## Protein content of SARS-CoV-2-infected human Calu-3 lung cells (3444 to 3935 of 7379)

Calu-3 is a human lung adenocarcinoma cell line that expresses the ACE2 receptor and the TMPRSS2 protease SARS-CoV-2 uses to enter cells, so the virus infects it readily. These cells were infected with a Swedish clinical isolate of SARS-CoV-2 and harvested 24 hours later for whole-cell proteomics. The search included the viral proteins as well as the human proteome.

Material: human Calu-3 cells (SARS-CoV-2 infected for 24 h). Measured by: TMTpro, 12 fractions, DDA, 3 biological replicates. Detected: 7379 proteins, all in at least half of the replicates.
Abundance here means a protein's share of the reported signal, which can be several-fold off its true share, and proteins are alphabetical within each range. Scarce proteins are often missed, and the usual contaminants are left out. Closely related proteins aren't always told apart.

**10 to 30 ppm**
• 8, ORF8 protein from Severe acute respiratory syndrome coronavirus 2
• AASDHPPT, L-aminoadipate-semialdehyde dehydrogenase-phosphopantetheinyl transferase
• ABCC4, ATP-binding cassette sub-family C member 4
• ACE2, Angiotensin-converting enzyme 2
• ADAM17, Disintegrin and metalloproteinase domain-containing protein 17
• ADPRS, ADP-ribosylhydrolase ARH3
• AFG2A, ATPase family gene 2 protein homolog A
• AHCYL2, Adenosylhomocysteinase 3
• AKT2, RAC-beta serine/threonine-protein kinase
• ALG10, Dol-P-Glc:Glc(2)Man(9)GlcNAc(2)-PP-Dol alpha-1,2-glucosyltransferase
• ALG3, Dol-P-Man:Man(5)GlcNAc(2)-PP-Dol alpha-1,3-mannosyltransferase
• ALG6, Dolichyl pyrophosphate Man9GlcNAc2 alpha-1,3-glucosyltransferase
• ALG9, Alpha-1,2-mannosyltransferase ALG9
• ALKBH5, RNA demethylase ALKBH5
• ALPP, Alkaline phosphatase, placental type
• ANKS1A, Ankyrin repeat and SAM domain-containing protein 1A
• ANXA10, Annexin A10
• AP1S2, AP-1 complex subunit sigma-2
• APPL1, DCC-interacting protein 13-alpha
• ARHGAP26, Rho GTPase-activating protein 26
• ARL2, ADP-ribosylation factor-like protein 2
• ATP11A, Phospholipid-transporting ATPase IH
• ATP6AP2, Renin receptor
• ATP6V1D, V-type proton ATPase subunit D
• ATP6V1G1, V-type proton ATPase subunit G 1
• ATP7A, Copper-transporting ATPase 1
• AURKA, Aurora kinase A
• AURKB, Aurora kinase B
• B4GALT4, Beta-1,4-galactosyltransferase 4
• BABAM2, BRISC and BRCA1-A complex member 2
• BAG3, BAG family molecular chaperone regulator 3
• BCAP29, B-cell receptor-associated protein 29
• BECN1, Beclin-1
• BICC1, Protein bicaudal C homolog 1
• BTAF1, TATA-binding protein-associated factor 172
• BUD31, Protein BUD31 homolog
• C11orf98, Uncharacterized protein C11orf98
• C1orf198, Uncharacterized protein C1orf198
• C9orf78, Splicing factor C9orf78
• CAB39L, Calcium-binding protein 39-like
• CAMK2G, Calcium/calmodulin-dependent protein kinase type II subunit gamma
• CAMSAP3, Calmodulin-regulated spectrin-associated protein 3
• CANT1, Soluble calcium-activated nucleotidase 1
• CAPN5, Calpain-5
• CBR4, 3-oxoacyl-[acyl-carrier-protein] reductase
• CBS, Cystathionine beta-synthase-like protein
• CC2D1B, Coiled-coil and C2 domain-containing protein 1B
• CCDC137, Coiled-coil domain-containing protein 137
• CCNYL1, Cyclin-Y-like protein 1
• CCS, Copper chaperone for superoxide dismutase
• CD58, Lymphocyte function-associated antigen 3
• CDC123, Translation initiation factor eIF2 assembly protein
• CDCP1, CUB domain-containing protein 1
• CDK5RAP1, Mitochondrial tRNA methylthiotransferase CDK5RAP1
• CDK9, Cyclin-dependent kinase 9
• CDKAL1, Threonylcarbamoyladenosine tRNA methylthiotransferase
• CENPB, Major centromere autoantigen B
• CEP131, Centrosomal protein of 131 kDa
• CEP43, Centrosomal protein 43
• CHAF1B, Chromatin assembly factor 1 subunit B
• CHCHD1, Small ribosomal subunit protein mS37
• CHCHD4, Mitochondrial intermembrane space import and assembly protein 40
• CHD1L, Chromodomain-helicase-DNA-binding protein 1-like
• CHD3, Chromodomain-helicase-DNA-binding protein 3
• CHD8, Chromodomain-helicase-DNA-binding protein 8
• CHEK1, Serine/threonine-protein kinase Chk1
• CHMP1B, Charged multivesicular body protein 1b
• CHMP4A, Charged multivesicular body protein 4a
• CHTF18, Chromosome transmission fidelity protein 18 homolog
• CIP2A, Protein CIP2A
• CISD3, CDGSH iron-sulfur domain-containing protein 3, mitochondrial
• CNOT2, CCR4-NOT transcription complex subunit 2
• CNOT3, CCR4-NOT transcription complex subunit 3
• COA6, Cytochrome c oxidase assembly factor 6 homolog
• COG6, Conserved oligomeric Golgi complex subunit 6
• COMMD2, COMM domain-containing protein 2
• COPS7B, COP9 signalosome complex subunit 7b
• COPS8, COP9 signalosome complex subunit 8
• COX20, Cytochrome c oxidase assembly protein COX20, mitochondrial
• CRLF3, Cytokine receptor-like factor 3
• CTBS, Di-N-acetylchitobiase
• CTNNA2, Catenin alpha-2
• CTPS2, CTP synthase 2
• CWF19L2, CWF19-like protein 2
• CYBC1, Cytochrome b-245 chaperone 1
• D2HGDH, D-2-hydroxyglutarate dehydrogenase, mitochondrial
• DBR1, Lariat debranching enzyme
• DCTD, Deoxycytidylate deaminase
• DCTN3, Dynactin subunit 3
• DCTPP1, dCTP pyrophosphatase 1
• DDX31, ATP-dependent DNA helicase DDX31
• DHRS13, Dehydrogenase/reductase SDR family member 13
• DHX34, Probable ATP-dependent RNA helicase DHX34
• DHX57, Putative ATP-dependent RNA helicase DHX57
• DLG3, Disks large homolog 3
• DMAC2L, ATP synthase subunit s, mitochondrial
• DMAP1, DNA methyltransferase 1-associated protein 1
• DNTTIP1, Deoxynucleotidyltransferase terminal-interacting protein 1
• DR1, Protein Dr1
• DUSP12, Dual specificity protein phosphatase 12
• DYNLT1, Dynein light chain Tctex-type 1
• ECT2, Protein ECT2
• EHBP1, EH domain-binding protein 1
• EHD2, EH domain-containing protein 2
• EIPR1, EARP and GARP complex-interacting protein 1
• ELMOD2, ELMO domain-containing protein 2
• ELP3, Elongator complex protein 3
• EMC3, ER membrane protein complex subunit 3
• EP300, Histone acetyltransferase p300
• EPB41, Protein 4.1
• EPB41L5, Band 4.1-like protein 5
• ERI3, ERI1 exoribonuclease 3
• EXOC6, Exocyst complex component 6
• EXOC8, Exocyst complex component 8
• EXOSC1, Exosome complex component CSL4
• EXOSC9, Exosome complex component RRP45
• FAM177A1, Protein FAM177A1
• FAM210A, Protein FAM210A
• FAM83D, Protein FAM83D
• FAM91A1, Protein FAM91A1
• FARS2, Phenylalanine--tRNA ligase, mitochondrial
• FBXL18, F-box/LRR-repeat protein 18
• FGD4, FYVE, RhoGEF and PH domain-containing protein 4
• FHOD1, FH1/FH2 domain-containing protein 1
• FITM2, Acyl-coenzyme A diphosphatase FITM2
• FKBP10, Peptidyl-prolyl cis-trans isomerase FKBP10
• FKBP14, Peptidyl-prolyl cis-trans isomerase FKBP14
• FN3KRP, Ketosamine-3-kinase
• FNTA, Protein farnesyltransferase/geranylgeranyltransferase type-1 subunit alpha
• FOXRED2, FAD-dependent oxidoreductase domain-containing protein 2
• FREM2, FRAS1-related extracellular matrix protein 2
• FRG1, Protein FRG1
• FSAF1, 40S small subunit processome assembly factor 1
• FXR2, RNA-binding protein FXR2
• FYTTD1, UAP56-interacting factor
• GALC, Galactocerebrosidase
• GALNS, N-acetylgalactosamine-6-sulfatase
• GALNT14, Polypeptide N-acetylgalactosaminyltransferase 14
• GAN, Gigaxonin
• GDE1, Glycerophosphodiester phosphodiesterase 1
• GGCX, Vitamin K-dependent gamma-carboxylase
• GIT1, ARF GTPase-activating protein GIT1
• GLUD2, Glutamate dehydrogenase 2, mitochondrial
• GNE, Bifunctional UDP-N-acetylglucosamine 2-epimerase/N-acetylmannosamine kinase
• GOLT1B, Vesicle transport protein GOT1B
• GPHN, Gephyrin
• GPR108, Protein GPR108
• GPRC5B, G-protein coupled receptor family C group 5 member B
• GPX1, Glutathione peroxidase 1
• GRAMD1A, Protein Aster-A
• GRHL2, Grainyhead-like protein 2 homolog
• GSDMA, Gasdermin-A
• GSK3A, Glycogen synthase kinase-3 alpha
• GTF2A2, Transcription initiation factor IIA subunit 2
• GTF2E2, Transcription initiation factor IIE subunit beta
• GTF2H3, General transcription factor IIH subunit 3
• GXYLT1, Glucoside xylosyltransferase 1
• HGH1, Protein HGH1 homolog
• HIF1AN, Hypoxia-inducible factor 1-alpha inhibitor
• HLA-C, HLA class I histocompatibility antigen, C alpha chain
• HMBS, Porphobilinogen deaminase
• HMG20A, High mobility group protein 20A
• HMGA2, High mobility group protein HMGI-C
• HMGN4, High mobility group nucleosome-binding domain-containing protein 4
• HMOX1, Heme oxygenase 1
• HOOK2, Protein Hook homolog 2
• HOOK3, Protein Hook homolog 3
• HSPA13, Heat shock 70 kDa protein 13
• HSPA2, Heat shock-related 70 kDa protein 2
• HTRA2, Serine protease HTRA2, mitochondrial
• HTT, Huntingtin
• IMPA1, Inositol monophosphatase 1
• IMPA2, Inositol monophosphatase 2
• INCENP, Inner centromere protein
• INTS12, Integrator complex subunit 12
• INTS14, Integrator complex subunit 14
• INTS4, Integrator complex subunit 4
• INTS5, Integrator complex subunit 5
• INTS9, Integrator complex subunit 9
• IPO8, Importin-8
• IQGAP3, Ras GTPase-activating-like protein IQGAP3
• IRF2BP1, Interferon regulatory factor 2-binding protein 1
• IRF2BPL, Probable E3 ubiquitin-protein ligase IRF2BPL
• ISCA2, Iron-sulfur cluster assembly 2 homolog, mitochondrial
• ITGB8, Integrin beta-8
• JAG1, Protein jagged-1
• JAGN1, Protein jagunal homolog 1
• KIF21A, Kinesin-like protein KIF21A
• KIF3A, Kinesin-like protein KIF3A
• KIN, DNA/RNA-binding protein KIN17
• KLC2, Kinesin light chain 2
• KRAS, GTPase KRas
• KYNU, Kynureninase
• LAMTOR2, Ragulator complex protein LAMTOR2
• LAMTOR3, Ragulator complex protein LAMTOR3
• LARP7, La-related protein 7
• LENG8, Leukocyte receptor cluster member 8
• LMCD1, LIM and cysteine-rich domains protein 1
• LPGAT1, Acyl-CoA:lysophosphatidylglycerol acyltransferase 1
• LRRC20, Leucine-rich repeat-containing protein 20
• LTN1, E3 ubiquitin-protein ligase listerin
• LYN, Tyrosine-protein kinase Lyn
• LYPLAL1, Lysophospholipase-like protein 1
• MACC1, Metastasis-associated in colon cancer protein 1
• MACROD1, ADP-ribose glycohydrolase MACROD1
• MAFK, Transcription factor MafK
• MAP2K4, Dual specificity mitogen-activated protein kinase kinase 4
• MAP4K5, Mitogen-activated protein kinase kinase kinase kinase 5
• MAP7D1, MAP7 domain-containing protein 1
• MAPK13, Mitogen-activated protein kinase 13
• MARK2, Serine/threonine-protein kinase MARK2
• MARVELD3, MARVEL domain-containing protein 3
• MBLAC2, Acyl-coenzyme A thioesterase MBLAC2
• MCAM, Cell surface glycoprotein MUC18
• MCM3AP, Germinal-center associated nuclear protein
• MCRIP1, Mapk-regulated corepressor-interacting protein 1
• MEAK7, MTOR-associated protein MEAK7
• MED23, Mediator of RNA polymerase II transcription subunit 23
• MED8, Mediator of RNA polymerase II transcription subunit 8
• MEN1, Menin
• METTL13, eEF1A lysine and N-terminal methyltransferase
• METTL14, N(6)-adenosine-methyltransferase non-catalytic subunit METTL14
• MFGE8, Lactadherin
• MFN1, Mitofusin-1
• MICALL1, MICAL-like protein 1
• MICALL2, MICAL-like protein 2
• MLKL, Mixed lineage kinase domain-like protein
• MLLT1, Protein ENL
• MMTAG2, Multiple myeloma tumor-associated protein 2
• MNAT1, CDK-activating kinase assembly factor MAT1
• MOCS3, Adenylyltransferase and sulfurtransferase MOCS3
• MORF4L2, Mortality factor 4-like protein 2
• MPC2, Mitochondrial pyruvate carrier 2
• MRM1, rRNA methyltransferase 1, mitochondrial
• MRM3, rRNA methyltransferase 3, mitochondrial
• MRPL35, Large ribosomal subunit protein bL35m
• MRPS17, Small ribosomal subunit protein uS17m
• MRPS25, Small ribosomal subunit protein mS25
• MSH3, DNA mismatch repair protein Msh3
• MT-ATP6, ATP synthase F(0) complex subunit a
• MTA3, Metastasis-associated protein MTA3
• MTARC1, Mitochondrial amidoxime-reducing component 1
• MTG2, Mitochondrial ribosome-associated GTPase 2
• MTMR12, Myotubularin-related protein 12
• NAA35, N-alpha-acetyltransferase 35, NatC auxiliary subunit
• NAALADL2, Inactive N-acetylated-alpha-linked acidic dipeptidase-like protein 2
• NCAPD3, Condensin-2 complex subunit D3
• NCK2, Cytoplasmic protein NCK2
• NCOR1, Nuclear receptor corepressor 1
• NDUFAB1, Acyl carrier protein, mitochondrial
• NDUFAF3, NADH dehydrogenase [ubiquinone] 1 alpha subcomplex assembly factor 3
• NDUFB3, NADH dehydrogenase [ubiquinone] 1 beta subcomplex subunit 3
• NDUFB5, NADH dehydrogenase [ubiquinone] 1 beta subcomplex subunit 5, mitochondrial
• NFATC2IP, NFATC2-interacting protein
• NFYC, Nuclear transcription factor Y subunit gamma
• NIPSNAP3A, Protein NipSnap homolog 3A
• NLRC4, NLR family CARD domain-containing protein 4
• NOL8, Nucleolar protein 8
• NOP10, H/ACA ribonucleoprotein complex subunit 3
• NR2F2, COUP transcription factor 2
• NRBP1, Nuclear receptor-binding protein
• NRCAM, Neuronal cell adhesion molecule
• NRM, Nurim
• NRP1, Neuropilin-1
• NSL1, Kinetochore-associated protein NSL1 homolog
• NUB1, NEDD8 ultimate buster 1
• NUBP1, Cytosolic Fe-S cluster assembly factor NUBP1
• NUDCD3, NudC domain-containing protein 3
• NUDT1, Oxidized purine nucleoside triphosphate hydrolase
• NUDT16, U8 snoRNA-decapping enzyme
• NUDT9, ADP-ribose pyrophosphatase, mitochondrial
• NUP35, Nucleoporin NUP35
• OAS1, 2'-5'-oligoadenylate synthase 1
• OCRL, Inositol polyphosphate 5-phosphatase OCRL
• ORC4, Origin recognition complex subunit 4
• ORC5, Origin recognition complex subunit 5
• PAFAH2, Platelet-activating factor acetylhydrolase 2, cytoplasmic
• PARP12, Protein mono-ADP-ribosyltransferase PARP12
• PARP4, Protein mono-ADP-ribosyltransferase PARP4
• PARP9, Protein mono-ADP-ribosyltransferase PARP9
• PATL1, Protein PAT1 homolog 1
• PAXBP1, PAX3- and PAX7-binding protein 1
• PCF11, Pre-mRNA cleavage complex 2 protein Pcf11
• PCM1, Pericentriolar material 1 protein
• PCYOX1L, Prenylcysteine oxidase 1-like
• PDCD2L, Programmed cell death protein 2-like
• PDF, Peptide deformylase, mitochondrial
• PDZD11, PDZ domain-containing protein 11
• PDZK1, Na(+)/H(+) exchange regulatory cofactor NHE-RF3
• PEA15, Astrocytic phosphoprotein PEA-15
• PELO, Protein pelota homolog
• PEX13, Peroxisomal membrane protein PEX13
• PFDN1, Prefoldin subunit 1
• PGK2, Phosphoglycerate kinase 2
• PIEZO1, Piezo-type mechanosensitive ion channel component 1
• PIGK, GPI-anchor transamidase
• PIK3AP1, Phosphoinositide 3-kinase adapter protein 1
• PINX1, PIN2/TERF1-interacting telomerase inhibitor 1
• PLEKHA6, Pleckstrin homology domain-containing family A member 6
• POLR2C, DNA-directed RNA polymerase II subunit RPB3
• POLR2G, DNA-directed RNA polymerase II subunit RPB7
• POLR2K, DNA-directed RNA polymerases I, II, and III subunit RPABC4
• POLR3B, DNA-directed RNA polymerase III subunit RPC2
• PPIC, Peptidyl-prolyl cis-trans isomerase C
• PPIL2, RING-type E3 ubiquitin-protein ligase PPIL2
• PPM1H, Protein phosphatase 1H
• PPP1R18, Phostensin
• PPP1R21, Protein phosphatase 1 regulatory subunit 21
• PPP1R3D, Protein phosphatase 1 regulatory subunit 3D
• PPP6R1, Serine/threonine-protein phosphatase 6 regulatory subunit 1
• PQBP1, Polyglutamine-binding protein 1
• PRAF2, PRA1 family protein 2
• PRKD2, Serine/threonine-protein kinase D2
• PROM1, Prominin-1
• PRRC2B, Protein PRRC2B
• PRSS8, Prostasin
• PSMF1, Proteasome inhibitor PI31 subunit
• PSMG2, Proteasome assembly chaperone 2
• PTPA, Serine/threonine-protein phosphatase 2A activator
• PTPRF, Receptor-type tyrosine-protein phosphatase F
• PTPRJ, Receptor-type tyrosine-protein phosphatase eta
• PUM1, Pumilio homolog 1
• PXMP2, Peroxisomal membrane protein 2
• PXMP4, Peroxisomal membrane protein 4
• QRICH1, Transcriptional regulator QRICH1
• QSOX2, Sulfhydryl oxidase 2
• RAB11FIP5, Rab11 family-interacting protein 5
• RAB23, Ras-related protein Rab-23
• RAB3D, Ras-related protein Rab-3D
• RAB4A, Ras-related protein Rab-4A
• RABAC1, Prenylated Rab acceptor protein 1
• RAPH1, Ras-associated and pleckstrin homology domains-containing protein 1
• RARS2, Probable arginine--tRNA ligase, mitochondrial
• RASAL1, RasGAP-activating-like protein 1
• RBM4, RNA-binding protein 4
• RBM5, RNA-binding protein 5
• RCC1L, RCC1-like G exchanging factor-like protein
• REPS1, RalBP1-associated Eps domain-containing protein 1
• RHOC, Rho-related GTP-binding protein RhoC
• RING1, E3 ubiquitin-protein ligase RING1
• RINT1, RAD50-interacting protein 1
• RIPK1, Receptor-interacting serine/threonine-protein kinase 1
• RMDN1, Regulator of microtubule dynamics protein 1
• RNF13, E3 ubiquitin-protein ligase RNF13
• RPP38, Ribonuclease P protein subunit p38
• RPS19BP1, Active regulator of SIRT1
• RPS6KA4, Ribosomal protein S6 kinase alpha-4
• RTCA, RNA 3'-terminal phosphate cyclase
• RUFY1, RUN and FYVE domain-containing protein 1
• RWDD1, RWD domain-containing protein 1
• S100A8, Protein S100-A8
• SCAF1, Splicing factor, arginine/serine-rich 19
• SCAF4, SR-related and CTD-associated factor 4
• SCAF8, SR-related and CTD-associated factor 8
• SCFD2, Sec1 family domain-containing protein 2
• SDCBP, Syntenin-1
• SDHD, Succinate dehydrogenase [ubiquinone] cytochrome b small subunit, mitochondrial
• SDR39U1, Epimerase family protein SDR39U1
• SEC24B, Protein transport protein Sec24B
• SEC24D, Protein transport protein Sec24D
• SELENOT, Thioredoxin reductase-like selenoprotein T
• SF3B5, Splicing factor 3B subunit 5
• SH3PXD2B, SH3 and PX domain-containing protein 2B
• SHCBP1, SHC SH2 domain-binding protein 1
• SHPK, Sedoheptulokinase
• SHROOM2, Protein Shroom2
• SIRPA, Tyrosine-protein phosphatase non-receptor type substrate 1
• SLC12A7, Solute carrier family 12 member 7
• SLC16A7, Monocarboxylate transporter 2
• SLC30A7, Zinc transporter 7
• SLC37A4, Glucose-6-phosphate exchanger SLC37A4
• SLC39A14, Metal cation symporter ZIP14
• SLC41A3, Solute carrier family 41 member 3
• SLC7A1, High affinity cationic amino acid transporter 1
• SMARCA2, SWI/SNF-related matrix-associated actin-dependent regulator of chromatin subfamily A member 2
• SMC6, Structural maintenance of chromosomes protein 6
• SMN1, Survival motor neuron protein
• SMYD2, N-lysine methyltransferase SMYD2
• SMYD5, Protein-lysine N-trimethyltransferase SMYD5
• SNAP29, Synaptosomal-associated protein 29
• SNTB1, Beta-1-syntrophin
• SNX17, Sorting nexin-17
• SNX9, Sorting nexin-9
• SORT1, Sortilin
• SPAG7, Sperm-associated antigen 7
• SPATA20, Spermatogenesis-associated protein 20
• SPC25, Kinetochore protein Spc25
• SPP1, Osteopontin
• SPPL2A, Signal peptide peptidase-like 2A
• SPTY2D1, Protein SPT2 homolog
• SRBD1, S1 RNA-binding domain-containing protein 1
• SRCAP, Helicase SRCAP
• SSH3, Protein phosphatase Slingshot homolog 3
• SSR3, Translocon-associated protein subunit gamma
• STAT2, Signal transducer and activator of transcription 2
• STK10, Serine/threonine-protein kinase 10
• STX16, Syntaxin-16
• STX6, Syntaxin-6
• SUPT4H1, Transcription elongation factor SPT4
• SYNRG, Synergin gamma
• SZRD1, SUZ RNA-binding domain-containing
• TACC2, Transforming acidic coiled-coil-containing protein 2
• TACC3, Transforming acidic coiled-coil-containing protein 3
• TAOK3, Serine/threonine-protein kinase TAO3
• TARBP2, RISC-loading complex subunit TARBP2
• TAX1BP1, Tax1-binding protein 1
• TBC1D13, TBC1 domain family member 13
• TDRD7, Tudor domain-containing protein 7
• TFCP2, Alpha-globin transcription factor CP2
• TIMM29, Mitochondrial import inner membrane translocase subunit Tim29
• TINAGL1, Tubulointerstitial nephritis antigen-like
• TMED1, Transmembrane emp24 domain-containing protein 1
• TMEM14C, Transmembrane protein 14C
• TMEM181, Transmembrane protein 181
• TMEM192, Transmembrane protein 192
• TMEM205, Transmembrane protein 205
• TMEM209, Transmembrane protein 209
• TMEM245, Transmembrane protein 245
• TMEM259, Membralin
• TMEM38A, Trimeric intracellular cation channel type A
• TMEM87A, Transmembrane protein 87A
• TNPO2, Transportin-2
• TNRC6B, Trinucleotide repeat-containing gene 6B protein
• TOM1, Target of Myb1 membrane trafficking protein
• TOR3A, Torsin-3A
• TOX4, TOX high mobility group box family member 4
• TP53I3, Quinone oxidoreductase PIG3
• TPD52L1, Tumor protein D53
• TRAPPC2L, Trafficking protein particle complex subunit 2-like protein
• TRIM24, Transcription intermediary factor 1-alpha
• TRIM33, E3 ubiquitin-protein ligase TRIM33
• TRIP6, Thyroid receptor-interacting protein 6
• TRMT1, tRNA (guanine(26)-N(2))-dimethyltransferase
• TRMT61A, tRNA (adenine(58)-N(1))-methyltransferase catalytic subunit TRMT61A
• TRPV4, Transient receptor potential cation channel subfamily V member 4
• TRUB1, Pseudouridylate synthase TRUB1
• TSPAN14, Tetraspanin-14
• TSPAN3, Tetraspanin-3
• TTC38, Tetratricopeptide repeat protein 38
• TTC9C, Tetratricopeptide repeat protein 9C
• TTI1, TELO2-interacting protein 1 homolog
• UBA52, Ubiquitin-ribosomal protein eL40 fusion protein
• UBAC2, Ubiquitin-associated domain-containing protein 2
• UBE2A, Ubiquitin-conjugating enzyme E2 A
• UBE2C, Ubiquitin-conjugating enzyme E2 C
• UBE2D1, Ubiquitin-conjugating enzyme E2 D1
• UBE2O, (E3-independent) E2 ubiquitin-conjugating enzyme
• UBE2Q1, Ubiquitin-conjugating enzyme E2 Q1
• UBL5, Ubiquitin-like protein 5
• UBQLN2, Ubiquilin-2
• UBQLN4, Ubiquilin-4
• UBR2, E3 ubiquitin-protein ligase UBR2
• UBR7, Putative E3 ubiquitin-protein ligase UBR7
• UBXN7, UBX domain-containing protein 7
• UGT8, 2-hydroxyacylsphingosine 1-beta-galactosyltransferase
• UPF2, Regulator of nonsense transcripts 2
• UQCRFS1, Cytochrome b-c1 complex subunit Rieske, mitochondrial
• URB2, Unhealthy ribosome biogenesis protein 2 homolog
• UROD, Uroporphyrinogen decarboxylase
• USE1, Vesicle transport protein USE1
• USP13, Ubiquitin carboxyl-terminal hydrolase 13
• USP22, Ubiquitin carboxyl-terminal hydrolase 22
• USP36, Ubiquitin carboxyl-terminal hydrolase 36
• UXS1, UDP-glucuronic acid decarboxylase 1
• VIPAS39, Spermatogenesis-defective protein 39 homolog
• VPS26B, Vacuolar protein sorting-associated protein 26B
• VPS33A, Vacuolar protein sorting-associated protein 33A
• VPS36, Vacuolar protein-sorting-associated protein 36
• VPS51, Vacuolar protein sorting-associated protein 51 homolog
• WDR6, tRNA (34-2'-O)-methyltransferase regulator WDR6
• WNK1, Serine/threonine-protein kinase WNK1
• WTAP, Pre-mRNA-splicing regulator WTAP
• XPC, DNA repair protein complementing XP-C cells
• XXYLT1, Xyloside xylosyltransferase 1
• YBX3, Y-box-binding protein 3
• YIF1B, Protein YIF1B
• YIPF3, Protein YIPF3
• YIPF5, Protein YIPF5
• ZC3H13, Zinc finger CCCH domain-containing protein 13
• ZC3H7A, Zinc finger CCCH domain-containing protein 7A
• ZC3HC1, Zinc finger C3HC-type protein 1
• ZDHHC5, Palmitoyltransferase ZDHHC5
• ZFYVE21, Zinc finger FYVE domain-containing protein 21
• ZGPAT, Zinc finger CCCH-type with G patch domain-containing protein
• ZMYM2, Zinc finger MYM-type protein 2
• ZMYM3, Zinc finger MYM-type protein 3
• ZNF207, BUB3-interacting and GLEBS motif-containing protein ZNF207
• ZNF512, Zinc finger protein 512
• ZNF609, Zinc finger protein 609
• ZNF622, Cytoplasmic 60S subunit biogenesis factor ZNF622
• ZNF787, Zinc finger protein 787
• ZNRD2, Protein ZNRD2